## Arabidopsis thaliana RSZ21 – Serine/arginine-rich splicing factor RSZ21

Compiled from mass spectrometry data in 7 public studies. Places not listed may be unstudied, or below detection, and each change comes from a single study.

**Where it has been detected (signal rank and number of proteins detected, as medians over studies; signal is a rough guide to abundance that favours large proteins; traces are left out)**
* whole plant  no. 2400 of 10000 (1 study)
* seed  no. 2500 of 7800 (1 study)
* mature pollen  no. 1700 of 3700 (1 study)

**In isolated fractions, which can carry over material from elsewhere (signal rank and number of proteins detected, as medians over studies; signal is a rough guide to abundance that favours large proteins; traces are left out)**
* inflorescence, nuclei-enriched extract  no. 640 of 3200 (1 study)

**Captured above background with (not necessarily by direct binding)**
* NRPD1-3xFLAG pull-down vs nrpd1-3 mutant without tag, in anti-FLAG pull-downs from flowers of Arabidopsis thaliana: quantified only in NRPD1 WT (n=3)
* AtGRP7 RNA-bait pull-down vs empty beads, in pull-downs with beads from nucleoplasmic protein extract of Arabidopsis thaliana: 2.5x (n=4)
* PININ-TurboID vs TurboID-YFP control, in streptavidin pull-downs from 10-day-old Arabidopsis thaliana seedlings: 3.1x (n=3)